Canis lupus Glucose-6-phosphate 1-dehydrogenase (G6PD) [E2R0I9]

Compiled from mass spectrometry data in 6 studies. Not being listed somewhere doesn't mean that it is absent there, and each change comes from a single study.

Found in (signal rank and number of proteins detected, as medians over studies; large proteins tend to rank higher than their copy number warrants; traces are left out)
mammary tumor — #110 of 2000 (1 study)
SI-6 cells (Canis lupus familiaris with Influenza A virus) — #100 of 1300 (1 study)
MDCK cells (Canis lupus familiaris with Influenza A virus) — #110 of 1300 (1 study)
endothelial colony-forming cells — #640 of 7200 (1 study)

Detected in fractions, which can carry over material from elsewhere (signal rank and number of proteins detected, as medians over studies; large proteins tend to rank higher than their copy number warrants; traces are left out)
adipose-derived mesenchymal stem cells, culture medium — #140 of 770 (1 study)
dog uterine stromal cells, extracellular vesicles — #350 of 2200 (1 study)

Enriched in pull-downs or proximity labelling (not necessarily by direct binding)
Pals1-APEX2-EGFP with H2O2 (0 min) vs no-peroxide control — streptavidin pull-downs of APEX2 proximity-labelled proteins from MDCK-II cells — 5.6-fold (n=3)